**Rattus norvegicus Mitochondrial ubiquitin ligase activator of NFKB 1 (Mul1)**

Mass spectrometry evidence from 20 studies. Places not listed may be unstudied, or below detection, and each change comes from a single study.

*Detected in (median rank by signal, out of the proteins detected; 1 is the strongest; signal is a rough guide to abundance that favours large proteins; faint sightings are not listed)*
- frontal cortex  no. 1900 of 5800 (2 studies, 1300 to 2600)
- heart  no. 2400 of 5500 (4 studies, 1700 to 2700)
- spinal cord  no. 3000 of 7100 (1 study)
- heart left ventricle  no. 2000 of 3300 (1 study)
- left ventricle  no. 2800 of 5400 (1 study)
- kidney tubules  no. 3200 of 5900 (1 study)
- right atrium  no. 3300 of 5700 (1 study)
- right ventricle  no. 3200 of 5300 (1 study)
- neurointermediate lobe of pituitary  no. 4000 of 7800 (1 study)
- brain  no. 3500 of 5700 (2 studies, 1200 to 5700)
- left atrium  no. 3600 of 5600 (1 study)
- bone marrow mesenchymal stromal cells  no. 4100 of 7300 (1 study)
- kidney  no. 4300 of 7600 (2 studies, 3500 to 5000)
- hippocampus  no. 4800 of 8500 (2 studies, 4400 to 5300)

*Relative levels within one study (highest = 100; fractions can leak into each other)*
- fractions of INS-1E cells: nucleus 100, membranes 22, whole 15

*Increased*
- frontal cortex of 30-week-old rats; spontaneously hypertensive vs Wistar Kyoto rats, both 30 weeks old: 3.6× (n=4)

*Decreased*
- rat INS-1E insulinoma cells; thapsigargin 200 nM (16 h) vs untreated: 1.3× (n=2)
- neonatal rat ventricular myocytes in culture; Tbx18 transduction vs GFP transduction: 1.3× (n=5)

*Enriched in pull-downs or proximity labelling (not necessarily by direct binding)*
- RFP-Trap pull-downs from neonatal rat ventricular myocytes; PDE2A2-mCherry pull-down vs mCherry alone: quantified only in PDE2A2 bait (n=3)

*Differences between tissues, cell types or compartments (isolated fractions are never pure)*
- Rattus norvegicus INS-1E cells; nucleus vs total lysate: 6.3× higher (n=3)
- heart tissue of rats; left atrium vs left ventricle: 1.8× lower (n=3)